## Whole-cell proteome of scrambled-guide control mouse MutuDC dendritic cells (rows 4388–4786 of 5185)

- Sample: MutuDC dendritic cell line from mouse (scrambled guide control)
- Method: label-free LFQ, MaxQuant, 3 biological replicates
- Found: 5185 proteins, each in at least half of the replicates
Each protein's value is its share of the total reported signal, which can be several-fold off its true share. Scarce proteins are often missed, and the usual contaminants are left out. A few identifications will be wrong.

Crot (Peroxisomal carnitine O-octanoyltransferase): 3.6 ppm; Mrpl20 (Large ribosomal subunit protein bL20m): 3.6 ppm; Wdr62 (WD repeat-containing protein 62): 3.6 ppm; Zmiz2 (Zinc finger MIZ domain-containing protein 2): 3.6 ppm; Gale (UDP-glucose 4-epimerase): 3.6 ppm; Map3k7 (Mitogen-activated protein kinase kinase kinase 7): 3.6 ppm; Naa20 (N-alpha-acetyltransferase 20): 3.6 ppm; Tjap1 (Tight junction-associated protein 1): 3.6 ppm; Kdm2b (Lysine-specific demethylase 2B): 3.6 ppm; Pik3cb (Phosphatidylinositol 4,5-bisphosphate 3-kinase catalytic subunit beta isoform): 3.6 ppm; Ndufaf2 (NADH dehydrogenase [ubiquinone] 1 alpha subcomplex assembly factor 2): 3.6 ppm; Alpl (Alkaline phosphatase, tissue-nonspecific isozyme): 3.6 ppm; Ppm1m (Protein phosphatase 1M): 3.6 ppm; Etv3 (ETS translocation variant 3): 3.6 ppm; Uvrag (UV radiation resistance-associated protein): 3.6 ppm; Tmem87a (Transmembrane protein 87A): 3.6 ppm; Dcakd (Dephospho-CoA kinase domain-containing protein): 3.6 ppm; Znf143 (Zinc finger protein 143): 3.6 ppm; Ap3s2 (AP-3 complex subunit sigma-2): 3.6 ppm.
Vps13c (Intermembrane lipid transfer protein VPS13C): 3.6 ppm; Naa30 (N-alpha-acetyltransferase 30): 3.6 ppm; Zbtb8os (Protein archease): 3.6 ppm, found in 2 of 3; Acss2 (Acetyl-coenzyme A synthetase, cytoplasmic): 3.5 ppm; Rgs3 (Regulator of G-protein signaling 3): 3.5 ppm; Gca (Grancalcin): 3.5 ppm; Tnrc6b (Trinucleotide repeat-containing gene 6B protein): 3.5 ppm; Rnf214 (RING finger protein 214): 3.5 ppm; Med21 (Mediator of RNA polymerase II transcription subunit 21): 3.5 ppm; Kansl3 (KAT8 regulatory NSL complex subunit 3): 3.5 ppm; Csnk1e (Casein kinase I isoform epsilon): 3.5 ppm; Ubr3 (E3 ubiquitin-protein ligase UBR3): 3.5 ppm; Dipk1a (Divergent protein kinase domain 1A): 3.5 ppm; Urm1 (Ubiquitin-related modifier 1): 3.5 ppm; Tti1 (TELO2-interacting protein 1 homolog): 3.5 ppm, found in 2 of 3; Taf1 (Transcription initiation factor TFIID subunit 1): 3.5 ppm; Lmtk2 (Serine/threonine-protein kinase LMTK2): 3.5 ppm; Lemd2 (LEM domain-containing protein 2): 3.5 ppm; Znf687 (Zinc finger protein 687): 3.5 ppm.
Hsf1 (Heat shock factor protein 1): 3.5 ppm; Gatb (Glutamyl-tRNA(Gln) amidotransferase subunit B, mitochondrial): 3.5 ppm; Maz (Myc-associated zinc finger protein): 3.4 ppm; Rsrc1 (Serine/Arginine-related protein 53): 3.4 ppm; Tmem263 (Transmembrane protein 263): 3.4 ppm; Thyn1 (Thymocyte nuclear protein 1): 3.4 ppm; Gse1 (Genetic suppressor element 1): 3.4 ppm; Ska3 (SKA complex subunit 3): 3.4 ppm; Cd40 (Tumor necrosis factor receptor superfamily member 5): 3.4 ppm; Fanci (Fanconi anemia group I protein homolog): 3.4 ppm; Helz (Probable helicase with zinc finger domain): 3.4 ppm, found in 2 of 3; Oard1 (ADP-ribose glycohydrolase OARD1): 3.4 ppm; Nfyb (Nuclear transcription factor Y subunit beta): 3.4 ppm; Auh (Methylglutaconyl-CoA hydratase, mitochondrial): 3.4 ppm; Nudt4/Nudt11/Nudt10 (Diphosphoinositol polyphosphate phosphohydrolase 2): 3.4 ppm; Nme3 (Nucleoside diphosphate kinase 3): 3.4 ppm; Pkn2 (Serine/threonine-protein kinase N2): 3.4 ppm; Morc4 (MORC family CW-type zinc finger protein 4): 3.4 ppm, found in 2 of 3; Egln1 (Egl nine homolog 1): 3.4 ppm.
Fsaf1 (40S small subunit processome assembly factor 1): 3.4 ppm; Prps2 (Ribose-phosphate pyrophosphokinase 2): 3.4 ppm; Plaat3 (Phospholipase A and acyltransferase 3): 3.4 ppm; Gopc (Golgi-associated PDZ and coiled-coil motif-containing protein): 3.4 ppm; Bloc1s1 (Biogenesis of lysosome-related organelles complex 1 subunit 1): 3.4 ppm; Camkk1 (Calcium/calmodulin-dependent protein kinase kinase 1): 3.4 ppm; Cnnm3 (Metal transporter CNNM3): 3.4 ppm; Plpp1 (Phospholipid phosphatase 1): 3.4 ppm; Uevld (Ubiquitin-conjugating enzyme E2 variant 3): 3.4 ppm; Cab39l (Calcium-binding protein 39-like): 3.4 ppm; Znf787 (Zinc finger protein 787): 3.4 ppm; Agpat3 (1-acyl-sn-glycerol-3-phosphate acyltransferase gamma): 3.3 ppm, found in 2 of 3; Atf2 (Cyclic AMP-dependent transcription factor ATF-2): 3.3 ppm; Npat (Protein NPAT): 3.3 ppm; Otud7b/Otud7a (OTU domain-containing protein 7B): 3.3 ppm; Lsm14b (Protein LSM14 homolog B): 3.3 ppm; Elmod2 (ELMO domain-containing protein 2): 3.3 ppm, found in 2 of 3; Mrpl48 (Large ribosomal subunit protein mL48): 3.3 ppm, found in 2 of 3; Gemin7 (Gem-associated protein 7): 3.3 ppm.
Parn (Poly(A)-specific ribonuclease PARN): 3.3 ppm; Cmtr2 (Cap-specific mRNA (nucleoside-2'-O-)-methyltransferase 2): 3.3 ppm; Acot6 (Acyl-coenzyme A thioesterase 6): 3.3 ppm; Rbms1 (RNA-binding motif, single-stranded-interacting protein 1): 3.3 ppm; Il6st (Interleukin-6 receptor subunit beta): 3.3 ppm; Tulp3 (Tubby-related protein 3): 3.3 ppm; Top3b (DNA topoisomerase 3-beta-1): 3.3 ppm; Gpalpp1 (GPALPP motifs-containing protein 1): 3.3 ppm; Mthfsd (Methenyltetrahydrofolate synthase domain-containing protein): 3.3 ppm; Setd7 (Histone-lysine N-methyltransferase SETD7): 3.3 ppm; Cdkal1 (Threonylcarbamoyladenosine tRNA methylthiotransferase): 3.3 ppm; Pptc7 (Protein phosphatase PTC7 homolog): 3.3 ppm; Dph1 (2-(3-amino-3-carboxypropyl)histidine synthase subunit 1): 3.3 ppm; Jak1 (Tyrosine-protein kinase JAK1): 3.3 ppm; Otud5 (OTU domain-containing protein 5): 3.3 ppm; Tmem205 (Transmembrane protein 205): 3.3 ppm; Trim21 (E3 ubiquitin-protein ligase TRIM21): 3.3 ppm; Selenoo (Protein adenylyltransferase SelO, mitochondrial): 3.3 ppm; Nudt16 (U8 snoRNA-decapping enzyme): 3.3 ppm.
Pnpla2 (Patatin-like phospholipase domain-containing protein 2): 3.3 ppm; Cytip (Cytohesin-interacting protein): 3.3 ppm; Bsdc1 (BSD domain-containing protein 1): 3.3 ppm; Poglut3 (Protein O-glucosyltransferase 3): 3.3 ppm; Ttc33 (Tetratricopeptide repeat protein 33): 3.3 ppm; Rpp38 (Ribonuclease P protein subunit p38): 3.2 ppm; Chlsn (Cholesin): 3.2 ppm; Gpbp1 (Vasculin): 3.2 ppm; Selenok (Selenoprotein K): 3.2 ppm; Cdyl2 (Chromodomain Y-like protein 2): 3.2 ppm; Tyk2 (Non-receptor tyrosine-protein kinase TYK2): 3.2 ppm; Adam19 (Disintegrin and metalloproteinase domain-containing protein 19): 3.2 ppm; Pdcl (Phosducin-like protein): 3.2 ppm; Lzic (Protein LZIC): 3.2 ppm, found in 2 of 3; Pik3c3 (Phosphatidylinositol 3-kinase catalytic subunit type 3): 3.2 ppm; Tusc3 (Dolichyl-diphosphooligosaccharide--protein glycosyltransferase subunit TUSC3): 3.2 ppm; Gid4 (Glucose-induced degradation protein 4 homolog): 3.2 ppm; Pex3 (Peroxisomal biogenesis factor 3): 3.2 ppm; Prmt6 (Protein arginine N-methyltransferase 6): 3.2 ppm.
Ripor1 (Rho family-interacting cell polarization regulator 1): 3.2 ppm; Atp6v0a1 (V-type proton ATPase 116 kDa subunit a 1): 3.2 ppm; Etv6 (Transcription factor ETV6): 3.2 ppm; Hgsnat (Heparan-alpha-glucosaminide N-acetyltransferase): 3.2 ppm, found in 2 of 3; Tbc1d10b (TBC1 domain family member 10B): 3.2 ppm; Naf1 (H/ACA ribonucleoprotein complex non-core subunit NAF1): 3.2 ppm; Phactr4 (Phosphatase and actin regulator 4): 3.2 ppm; Tyw5 (tRNA wybutosine-synthesizing protein 5): 3.2 ppm, found in 2 of 3; TMEM229B (Transmembrane protein 229B): 3.2 ppm; Unk (RING finger protein unkempt homolog): 3.2 ppm; Cnbd2 (Cyclic nucleotide-binding domain-containing protein 2): 3.2 ppm; Ercc1 (DNA excision repair protein ERCC-1): 3.2 ppm; Men1 (Menin): 3.2 ppm; Cwc25 (Pre-mRNA-splicing factor CWC25 homolog): 3.1 ppm; Avpi1 (Arginine vasopressin-induced protein 1): 3.1 ppm; Tdg (G/T mismatch-specific thymine DNA glycosylase): 3.1 ppm; Mbnl3 (Muscleblind-like protein 3): 3.1 ppm, found in 2 of 3; Ptpn22 (Tyrosine-protein phosphatase non-receptor type 22): 3.1 ppm; Dcun1d5 (DCN1-like protein 5): 3.1 ppm.
Gga3 (ADP-ribosylation factor-binding protein GGA3): 3.1 ppm, found in 2 of 3; Khnyn (Protein KHNYN): 3.1 ppm; Saal1 (Protein SAAL1): 3.1 ppm; Rps6ka5 (Ribosomal protein S6 kinase alpha-5): 3.1 ppm; Ythdc2 (3'-5' RNA helicase YTHDC2): 3.1 ppm; Micu1 (Calcium uptake protein 1, mitochondrial): 3.1 ppm; Yju2 (Splicing factor YJU2): 3.1 ppm; Itprid2 (Protein ITPRID2): 3.1 ppm; Bet1 (BET1 homolog): 3.1 ppm; Taf12 (Transcription initiation factor TFIID subunit 12): 3.1 ppm; Rex1bd (Required for excision 1-B domain-containing protein): 3.1 ppm; Taf8 (Transcription initiation factor TFIID subunit 8): 3.1 ppm; Uimc1 (BRCA1-A complex subunit RAP80): 3.1 ppm; Calcoco1 (Calcium-binding and coiled-coil domain-containing protein 1): 3.1 ppm; Ap1s1 (AP-1 complex subunit sigma-1A): 3.1 ppm, found in 2 of 3; Septin8 (Septin-8): 3.1 ppm; Ifngr1 (Interferon gamma receptor 1): 3.1 ppm, found in 2 of 3; Rxrb (Retinoic acid receptor RXR-beta): 3.1 ppm; Kat8 (Histone acetyltransferase KAT8): 3.1 ppm.
Trim30a (Tripartite motif-containing protein 30A): 3.1 ppm; Parg (Poly(ADP-ribose) glycohydrolase): 3.1 ppm; Rad54l (DNA repair and recombination protein RAD54-like): 3.1 ppm; Traf6 (TNF receptor-associated factor 6): 3.1 ppm; Ppt2 (Lysosomal thioesterase PPT2): 3.1 ppm; Mllt3 (Protein AF-9): 3 ppm; Gabpb2 (GA-binding protein subunit beta-2): 3 ppm; Shkbp1 (SH3KBP1-binding protein 1): 3 ppm; Med10 (Mediator of RNA polymerase II transcription subunit 10): 3 ppm; Dpp7 (Dipeptidyl peptidase 2): 3 ppm; Tmem135 (Transmembrane protein 135): 3 ppm, found in 2 of 3; Vps72 (Vacuolar protein sorting-associated protein 72 homolog): 3 ppm; Ptprj (Receptor-type tyrosine-protein phosphatase eta): 3 ppm; Stam (Signal transducing adapter molecule 1): 3 ppm; Mcm3ap (Germinal-center associated nuclear protein): 3 ppm; Ntan1 (Protein N-terminal asparagine amidohydrolase): 3 ppm; Zbtb11 (Zinc finger and BTB domain-containing protein 11): 3 ppm, found in 2 of 3; Tars3 (Threonine--tRNA ligase 2, cytoplasmic): 3 ppm; Cln5 (Bis(monoacylglycero)phosphate synthase CLN5): 3 ppm.
Hs1bp3 (HCLS1-binding protein 3): 3 ppm; Mettl2 (tRNA N(3)-cytidine methyltransferase METTL2): 3 ppm; Tpst1 (Protein-tyrosine sulfotransferase 1): 3 ppm; Gmeb2 (Glucocorticoid modulatory element-binding protein 2): 3 ppm; Pop7 (Ribonuclease P protein subunit p20): 2.9 ppm; Acy1 (Aminoacylase-1): 2.9 ppm; Myof (Myoferlin): 2.9 ppm, found in 2 of 3; Tram2 (Translocating chain-associated membrane protein 2): 2.9 ppm, found in 2 of 3; Dnaaf10 (Dynein axonemal assembly factor 10): 2.9 ppm, found in 2 of 3; Cisd3 (CDGSH iron-sulfur domain-containing protein 3, mitochondrial): 2.9 ppm, found in 2 of 3; Galk2 (N-acetylgalactosamine kinase): 2.9 ppm; Ccdc69 (Coiled-coil domain-containing protein 69): 2.9 ppm; St3gal1 (CMP-N-acetylneuraminate-beta-galactosamide-alpha-2,3-sialyltransferase 1): 2.9 ppm; Znf346 (Zinc finger protein 346): 2.9 ppm; Mff (Mitochondrial fission factor): 2.9 ppm; Usp36 (Ubiquitin carboxyl-terminal hydrolase 36): 2.9 ppm; Pgs1 (CDP-diacylglycerol--glycerol-3-phosphate 3-phosphatidyltransferase, mitochondrial): 2.9 ppm; Vma12 (Vacuolar ATPase assembly protein VMA12): 2.9 ppm; Tmub1 (Transmembrane and ubiquitin-like domain-containing protein 1): 2.9 ppm.
Crip2 (Cysteine-rich protein 2): 2.9 ppm; Cirbp (Cold-inducible RNA-binding protein): 2.9 ppm; Q922M7 (Ashwin): 2.9 ppm, found in 2 of 3; Bud13 (BUD13 homolog): 2.9 ppm; Fem1c (Protein fem-1 homolog C): 2.9 ppm, found in 2 of 3; Tbc1d31 (TBC1 domain family member 31): 2.9 ppm; Lin54 (Protein lin-54 homolog): 2.8 ppm; Resf1 (Retroelement silencing factor 1): 2.8 ppm; Ldlr (Low-density lipoprotein receptor): 2.8 ppm; Ccnl2 (Cyclin-L2): 2.8 ppm; Mib1 (E3 ubiquitin-protein ligase MIB1): 2.8 ppm; Brms1l (Breast cancer metastasis-suppressor 1-like protein): 2.8 ppm, found in 2 of 3; Appbp2 (Amyloid protein-binding protein 2): 2.8 ppm; Mtmr12 (Myotubularin-related protein 12): 2.8 ppm; Rybp (RING1 and YY1-binding protein): 2.8 ppm; Echdc1 (Ethylmalonyl-CoA decarboxylase): 2.8 ppm; Abhd10 (Palmitoyl-protein thioesterase ABHD10, mitochondrial): 2.8 ppm; Pms2 (Mismatch repair endonuclease PMS2): 2.8 ppm; Utp23 (rRNA-processing protein UTP23 homolog): 2.8 ppm.
Ubap1 (Ubiquitin-associated protein 1): 2.8 ppm; Pi4k2b (Phosphatidylinositol 4-kinase type 2-beta): 2.8 ppm; Cdc20 (Cell division cycle protein 20 homolog): 2.8 ppm; Diaph3 (Protein diaphanous homolog 3): 2.8 ppm; Ecsit (Evolutionarily conserved signaling intermediate in Toll pathway, mitochondrial): 2.8 ppm; Fancd2 (Fanconi anemia group D2 protein homolog): 2.8 ppm; Homer3 (Homer protein homolog 3): 2.8 ppm; Mcrs1 (Microspherule protein 1): 2.8 ppm; Atg2a (Autophagy-related protein 2 homolog A): 2.8 ppm, found in 2 of 3; Cyth2 (Cytohesin-2): 2.8 ppm; Tbc1d22a (TBC1 domain family member 22A): 2.8 ppm; Vps33b (Vacuolar protein sorting-associated protein 33B): 2.8 ppm; Msh3 (DNA mismatch repair protein Msh3): 2.8 ppm; Cenpx (Centromere protein X): 2.8 ppm; Depdc7 (DEP domain-containing protein 7): 2.7 ppm; Osbpl8 (Oxysterol-binding protein-related protein 8): 2.7 ppm, found in 2 of 3; Proser1 (Proline and serine-rich protein 1): 2.7 ppm; Hspbap1 (HSPB1-associated protein 1): 2.7 ppm; Brd9 (Bromodomain-containing protein 9): 2.7 ppm.
Suds3 (Sin3 histone deacetylase corepressor complex component SDS3): 2.7 ppm; Slc4a2 (Anion exchange protein 2): 2.7 ppm; Pimreg (Protein PIMREG): 2.7 ppm, found in 2 of 3; Pak4 (Serine/threonine-protein kinase PAK 4): 2.7 ppm; Smg5 (Nonsense-mediated mRNA decay factor SMG5): 2.7 ppm; Phf14 (PHD finger protein 14): 2.7 ppm; Rnaseh2c (Ribonuclease H2 subunit C): 2.7 ppm; Hycc1 (Hyccin): 2.7 ppm, found in 2 of 3; Sco2 (Protein SCO2 homolog, mitochondrial): 2.7 ppm; Ap4e1 (AP-4 complex subunit epsilon-1): 2.7 ppm; Btla (B- and T-lymphocyte attenuator): 2.7 ppm; Ap5m1 (AP-5 complex subunit mu-1): 2.7 ppm; Wdr7 (WD repeat-containing protein 7): 2.7 ppm; Akap1 (A-kinase anchor protein 1, mitochondrial): 2.7 ppm; Snrnp27 (U4/U6.U5 small nuclear ribonucleoprotein 27 kDa protein): 2.7 ppm; Bad (Bcl2-associated agonist of cell death): 2.7 ppm; Nkrf (NF-kappa-B-repressing factor): 2.7 ppm; Idnk (Probable gluconokinase): 2.7 ppm; Abhd11 (sn-1-specific diacylglycerol lipase ABHD11): 2.7 ppm, found in 2 of 3.
Naip2/Naip7/Naip1/… (Baculoviral IAP repeat-containing protein 1b): 2.7 ppm, found in 2 of 3; Tsen34 (tRNA-splicing endonuclease subunit Sen34): 2.6 ppm; Ralgapa1 (Ral GTPase-activating protein subunit alpha-1): 2.6 ppm; Acot11 (Acyl-coenzyme A thioesterase 11): 2.6 ppm; Pdrg1 (p53 and DNA damage-regulated protein 1): 2.6 ppm; Nkap/Nkapl (NF-kappa-B-activating protein): 2.6 ppm; Sowahc (Ankyrin repeat domain-containing protein SOWAHC): 2.6 ppm; Fanca (Fanconi anemia group A protein homolog): 2.6 ppm; Trim35 (E3 ubiquitin-protein ligase TRIM35): 2.6 ppm; Fam133b (Protein FAM133B): 2.6 ppm; Sh2b2 (SH2B adapter protein 2): 2.6 ppm; Rad9a (Cell cycle checkpoint control protein RAD9A): 2.6 ppm; Itpk1 (Inositol-tetrakisphosphate 1-kinase): 2.6 ppm, found in 2 of 3; Nabp1 (SOSS complex subunit B2): 2.6 ppm; Crbn (Protein cereblon): 2.6 ppm; Tbc1d9b (TBC1 domain family member 9B): 2.6 ppm; Taco1 (Translational activator of cytochrome c oxidase 1): 2.6 ppm; Klf13 (Krueppel-like factor 13): 2.6 ppm; Mier3 (Mesoderm induction early response protein 3): 2.6 ppm.
Mbd1 (Methyl-CpG-binding domain protein 1): 2.6 ppm; Fbxo3 (F-box only protein 3): 2.6 ppm; Dguok (Deoxyguanosine kinase, mitochondrial): 2.5 ppm, found in 2 of 3; Eaf1 (ELL-associated factor 1): 2.5 ppm; Cdkn2c (Cyclin-dependent kinase 4 inhibitor C): 2.5 ppm; Gstt3 (Glutathione S-transferase theta-3): 2.5 ppm; Kif14 (Kinesin-like protein KIF14): 2.5 ppm; Lars2 (Probable leucine--tRNA ligase, mitochondrial): 2.5 ppm; Fndc3a (Fibronectin type-III domain-containing protein 3A): 2.5 ppm; Ap3m2 (AP-3 complex subunit mu-2): 2.5 ppm; Emsy (BRCA2-interacting transcriptional repressor EMSY): 2.5 ppm; Ltv1 (Protein LTV1 homolog): 2.5 ppm; Dis3l (DIS3-like exonuclease 1): 2.5 ppm; Gigyf1 (GRB10-interacting GYF protein 1): 2.5 ppm; Tmed1 (Transmembrane emp24 domain-containing protein 1): 2.5 ppm; Gpat4 (Glycerol-3-phosphate acyltransferase 4): 2.5 ppm; Meaf6 (Chromatin modification-related protein MEAF6): 2.5 ppm; Abitram (Protein Abitram): 2.5 ppm; Gcfc2 (Intron Large complex component GCFC2): 2.5 ppm.
Cdk5rap2 (CDK5 regulatory subunit-associated protein 2): 2.5 ppm; Kdm5a (Lysine-specific demethylase 5A): 2.5 ppm; Znhit6 (Box C/D snoRNA protein 1): 2.5 ppm, found in 2 of 3; Acbd6 (Acyl-CoA-binding domain-containing protein 6): 2.5 ppm; Zfhx3 (Zinc finger homeobox protein 3): 2.5 ppm; Mfn1 (Mitofusin-1): 2.5 ppm; Rad18 (E3 ubiquitin-protein ligase RAD18): 2.5 ppm; Tmem120a (Transmembrane protein 120A): 2.5 ppm; Cd8a (T-cell surface glycoprotein CD8 alpha chain): 2.5 ppm; Parp10 (Protein mono-ADP-ribosyltransferase PARP10): 2.5 ppm; Marf1 (Meiosis regulator and mRNA stability factor 1): 2.5 ppm; Cth (Cystathionine gamma-lyase): 2.5 ppm, found in 2 of 3; Rb1 (Retinoblastoma-associated protein): 2.5 ppm; Cfh (Complement factor H): 2.5 ppm; Tonsl (Tonsoku-like protein): 2.5 ppm; Ctsl (Procathepsin L): 2.5 ppm; Msrb1 (Methionine-R-sulfoxide reductase B1): 2.5 ppm; Fancg (Fanconi anemia group G protein homolog): 2.5 ppm; Acad8 (Isobutyryl-CoA dehydrogenase, mitochondrial): 2.5 ppm.
Uhrf2 (E3 ubiquitin-protein ligase UHRF2): 2.4 ppm; Kat6a (Histone acetyltransferase KAT6A): 2.4 ppm; Clk1/Clk4 (Dual specificity protein kinase CLK1): 2.4 ppm, found in 2 of 3; Micu2 (Calcium uptake protein 2, mitochondrial): 2.4 ppm; Ndufaf1 (Complex I intermediate-associated protein 30, mitochondrial): 2.4 ppm; Fbxo7 (F-box only protein 7): 2.4 ppm; Ndufaf4 (NADH dehydrogenase [ubiquinone] 1 alpha subcomplex assembly factor 4): 2.4 ppm, found in 2 of 3; Tmem209 (Transmembrane protein 209): 2.4 ppm; Tm2d2 (TM2 domain-containing protein 2): 2.4 ppm, found in 2 of 3; Yrdc (Threonylcarbamoyl-AMP synthase): 2.4 ppm, found in 2 of 3; Rpusd4 (Pseudouridylate synthase RPUSD4, mitochondrial): 2.4 ppm; Rtn4ip1 (NAD(P)H oxidoreductase RTN4IP1, mitochondrial): 2.4 ppm; Kmt2c (Histone-lysine N-methyltransferase 2C): 2.4 ppm, found in 2 of 3; Jtb (Protein JTB): 2.4 ppm, found in 2 of 3; Pdp1 ([Pyruvate dehydrogenase [acetyl-transferring]]-phosphatase 1, mitochondrial): 2.4 ppm; Ormdl1 (ORM1-like protein 1): 2.4 ppm, found in 2 of 3; Dus2 (tRNA-dihydrouridine(20) synthase [NAD(P)+]-like): 2.4 ppm; Timm29 (Mitochondrial import inner membrane translocase subunit Tim29): 2.4 ppm; Ambra1 (Activating molecule in BECN1-regulated autophagy protein 1): 2.4 ppm.
Map3k2 (Mitogen-activated protein kinase kinase kinase 2): 2.4 ppm; Brf1 (Transcription factor IIIB 90 kDa subunit): 2.4 ppm, found in 2 of 3; Bbx (HMG box transcription factor BBX): 2.3 ppm; Dop1a (Protein DOP1A): 2.3 ppm, found in 2 of 3; Brpf1 (Peregrin): 2.3 ppm, found in 2 of 3; Fcsk (L-fucose kinase): 2.3 ppm; Rgs19 (Regulator of G-protein signaling 19): 2.3 ppm; Tlk1 (Serine/threonine-protein kinase tousled-like 1): 2.3 ppm; Bloc1s4 (Biogenesis of lysosome-related organelles complex 1 subunit 4): 2.3 ppm, found in 2 of 3; Cep43 (Centrosomal protein 43): 2.3 ppm; Dnajc19 (Mitochondrial import inner membrane translocase subunit TIM14): 2.3 ppm; Optn (Optineurin): 2.3 ppm, found in 2 of 3; Fam168a (Protein FAM168A): 2.3 ppm; Trpc4ap (Short transient receptor potential channel 4-associated protein): 2.3 ppm; Ccdc167 (Coiled-coil domain-containing protein 167): 2.3 ppm; Jun (Transcription factor Jun): 2.3 ppm; Nceh1 (Neutral cholesterol ester hydrolase 1): 2.3 ppm; Eral1 (GTPase Era, mitochondrial): 2.3 ppm; Xrcc6 (X-ray repair cross-complementing protein 6): 2.3 ppm, found in 2 of 3.
Ngly1 (Peptide-N(4)-(N-acetyl-beta-glucosaminyl)asparagine amidase): 2.3 ppm; Wdr89 (WD repeat-containing protein 89): 2.3 ppm, found in 2 of 3; Gnl3l (Guanine nucleotide-binding protein-like 3-like protein): 2.3 ppm; Pxk (PX domain-containing protein kinase-like protein): 2.3 ppm; Kctd10 (BTB/POZ domain-containing adapter for CUL3-mediated RhoA degradation protein 3): 2.3 ppm; Aff1 (AF4/FMR2 family member 1): 2.3 ppm; Usp1 (Ubiquitin carboxyl-terminal hydrolase 1): 2.3 ppm; Alg8 (Dolichyl pyrophosphate Glc1Man9GlcNAc2 alpha-1,3-glucosyltransferase): 2.3 ppm, found in 2 of 3; Cdca5 (Sororin): 2.2 ppm; Slc25a45 (Solute carrier family 25 member 45): 2.2 ppm; Tubgcp4 (Gamma-tubulin complex component 4): 2.2 ppm; Arhgap27 (Rho GTPase-activating protein 27): 2.2 ppm; Bst2 (Bone marrow stromal antigen 2): 2.2 ppm; Tmem131 (Transmembrane protein 131): 2.2 ppm; Marchf1 (E3 ubiquitin-protein ligase MARCHF1): 2.2 ppm; Cdc26 (Anaphase-promoting complex subunit CDC26): 2.2 ppm, found in 2 of 3; Scyl3 (Protein-associating with the carboxyl-terminal domain of ezrin): 2.2 ppm, found in 2 of 3; Brd3 (Bromodomain-containing protein 3): 2.2 ppm; Crtc1 (CREB-regulated transcription coactivator 1): 2.2 ppm.
Stat5a (Signal transducer and activator of transcription 5A): 2.2 ppm; Nfix (Nuclear factor 1 X-type): 2.2 ppm; Ccnl1 (Cyclin-L1): 2.2 ppm, found in 2 of 3; Avl9 (Late secretory pathway protein AVL9 homolog): 2.2 ppm; Blm (RecQ-like DNA helicase BLM): 2.2 ppm; B3glct (Beta-1,3-glucosyltransferase): 2.2 ppm; Cnst (Consortin): 2.2 ppm; Surf2 (Surfeit locus protein 2): 2.2 ppm; Gtf2h4 (General transcription factor IIH subunit 4): 2.2 ppm; Wdr45b (WD repeat domain phosphoinositide-interacting protein 3): 2.2 ppm, found in 2 of 3; Mettl13 (eEF1A lysine and N-terminal methyltransferase): 2.2 ppm, found in 2 of 3; Camsap2 (Calmodulin-regulated spectrin-associated protein 2): 2.2 ppm; Ier3ip1 (Immediate early response 3-interacting protein 1): 2.2 ppm, found in 2 of 3; Pfkfb2 (6-phosphofructo-2-kinase/fructose-2,6-bisphosphatase 2): 2.2 ppm; Sema4b (Semaphorin-4B): 2.2 ppm; Adat2 (tRNA-specific adenosine deaminase 2): 2.2 ppm; Tcf3/Tcf4 (Transcription factor E2-alpha): 2.2 ppm; Pisd (Phosphatidylserine decarboxylase proenzyme, mitochondrial): 2.2 ppm, found in 2 of 3; Usp37 (Ubiquitin carboxyl-terminal hydrolase 37): 2.2 ppm.
Nsmaf (Protein FAN): 2.2 ppm; Zmym4 (Zinc finger MYM-type protein 4): 2.2 ppm, found in 2 of 3; Zeb1 (Zinc finger E-box-binding homeobox 1): 2.1 ppm; Mknk1 (MAP kinase-interacting serine/threonine-protein kinase 1): 2.1 ppm; Fxyd5 (FXYD domain-containing ion transport regulator 5): 2.1 ppm, found in 2 of 3; Pip5k1a (Phosphatidylinositol 4-phosphate 5-kinase type-1 alpha): 2.1 ppm; Slc7a6 (Y+L amino acid transporter 2): 2.1 ppm; St3gal5 (Lactosylceramide alpha-2,3-sialyltransferase): 2.1 ppm, found in 2 of 3; Zgpat (Zinc finger CCCH-type with G patch domain-containing protein): 2.1 ppm; Spin1 (Spindlin-1): 2.1 ppm; Raf1 (RAF proto-oncogene serine/threonine-protein kinase): 2.1 ppm; Nudt19 (Acyl-coenzyme A diphosphatase NUDT19): 2.1 ppm, found in 2 of 3; Ccdc92 (Coiled-coil domain-containing protein 92): 2.1 ppm; Hjurp (Holliday junction recognition protein): 2.1 ppm, found in 2 of 3; Fndc3b (Fibronectin type III domain-containing protein 3B): 2.1 ppm; Zcchc9 (Zinc finger CCHC domain-containing protein 9): 2.1 ppm; Cbx4 (E3 SUMO-protein ligase CBX4): 2.1 ppm, found in 2 of 3; Dnmbp (Dynamin-binding protein): 2.1 ppm; Vars2 (Valine--tRNA ligase, mitochondrial): 2.1 ppm.